LOC100278234 – Glyceraldehyde-3-phosphate dehydrogenase A, Zea mays

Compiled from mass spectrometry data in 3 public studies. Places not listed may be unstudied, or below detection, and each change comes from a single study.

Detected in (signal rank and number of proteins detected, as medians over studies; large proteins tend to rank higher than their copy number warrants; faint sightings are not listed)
• leaf (Zea mays with Bipolaris maydis)  #120 of 680 (1 study)
• leaf  #480 of 1500 (2 studies)

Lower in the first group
• low nitrogen (10% N) vs high nitrogen (100% N), in leaves of popcorn inbred line P2 (high nitrogen use efficiency) at V6 stage: 2.9x (n=3)
• low nitrogen (10% N) vs high nitrogen (100% N), in leaves of popcorn inbred line L80 (low nitrogen use efficiency) at V6 stage: 2.3x (n=3)